ATP5O (Mitochondrial ATP synthase subunit OSCP subunit) in Canis lupus

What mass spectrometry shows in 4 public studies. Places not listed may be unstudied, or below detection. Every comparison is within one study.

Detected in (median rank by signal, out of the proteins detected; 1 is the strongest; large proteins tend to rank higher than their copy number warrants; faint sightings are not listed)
• MDCK cells (Canis lupus familiaris with Influenza A virus) | no. 300 of 1300 (1 study)
• SI-6 cells (Canis lupus familiaris with Influenza A virus) | no. 320 of 1300 (1 study)
• mammary tumor | no. 500 of 2000 (1 study)

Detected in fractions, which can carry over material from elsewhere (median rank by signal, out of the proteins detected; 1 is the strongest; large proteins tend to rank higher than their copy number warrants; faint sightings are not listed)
• distal colon, mucus | no. 280 of 3600 (1 study)
• duodenum, mucus | no. 370 of 3300 (1 study)
• cecum, mucus | no. 350 of 2700 (1 study)
• jejunum, mucus | no. 390 of 3500 (1 study)
• ileum, mucus | no. 410 of 3100 (1 study)
• proximal colon, mucus | no. 420 of 3200 (1 study)

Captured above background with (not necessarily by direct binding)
• anti-GFP pull-downs from MDCK-C7 cells expressing tagged human claudins or GFP; claudin 12 pull-down vs GFP alone: 2.2x (n=4)